Polar metabolites of field-collected Thesium chinense roots by GC-TOF-MS

The hemiparasitic herb Thesium chinense obtains resources from neighbouring plants through root-borne haustoria while still photosynthesizing. Roots of plants taken from a natural grassland site were hand-sectioned, rinsed and extracted with chloroform, methanol and water. The polar phase, containing sugars, organic acids and amino acids, was analysed by GC-TOF-MS.

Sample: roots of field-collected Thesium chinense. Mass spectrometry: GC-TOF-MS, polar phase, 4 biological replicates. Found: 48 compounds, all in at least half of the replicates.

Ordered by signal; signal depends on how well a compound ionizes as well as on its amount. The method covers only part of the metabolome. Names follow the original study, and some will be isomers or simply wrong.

Molecule	Detected in
Malic acid	4/4
Citric acid	4/4
Mannitol	4/4
Sorbitol	3/4
Glucose	4/4
myo-Inositol	4/4
Phosphoric acid	4/4
Proline	4/4
Sucrose	4/4
Threonic acid	4/4
4-Aminobutyric acid	4/4
Gluconic acid	4/4
Valine	4/4
Galactonic acid	4/4
Aconitic acid	4/4
Fumaric acid	4/4
Ribitol	4/4
Threonine	4/4
Pyroglutamic acid	4/4
Maltitol	4/4
Fructose	4/4
Xylose	4/4
Saccharic acid	4/4
Lactic acid	4/4
Glucose 6-phosphate	4/4
Alanine	4/4
Glutamine	4/4
Isoleucine	4/4
Glycine	4/4
Palmitic acid	4/4
Tryptophan	4/4
Ethanolamine	4/4
Phenylalanine	4/4
Levoglucosan	4/4
Tyrosine	4/4
Fructose 6-phosphate	4/4
Mannose	4/4
Glutamic acid	4/4
Trehalose	4/4
Cysteine	4/4
beta-Alanine	4/4
Glyceric acid	4/4
Allantoin	4/4
Nicotianamine	4/4
4-Hydroxybutyric acid	4/4
N-Acetylglucosamine	4/4
Glycolic acid	4/4
Succinic acid	4/4

The organic acids malic and citric acid are the most abundant compounds, followed by the sugar alcohols mannitol and sorbitol. High levels of sugar alcohols such as mannitol are a recognised feature of many parasitic plants. Proline, sucrose, glucose and myo-inositol are also prominent.